Triticum aestivum LOC123068904 – Mitochondrial processing peptidase alpha subunit [A0A3B6FH82]

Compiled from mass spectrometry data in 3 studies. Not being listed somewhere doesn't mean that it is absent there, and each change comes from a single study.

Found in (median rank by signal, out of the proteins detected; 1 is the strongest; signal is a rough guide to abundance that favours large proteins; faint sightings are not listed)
- sourdough (microbial community with Triticum aestivum)  no. 580 of 2500 (1 study)
- root  no. 1200 of 6100 (1 study)
- leaf  no. 2300 of 4100 (1 study)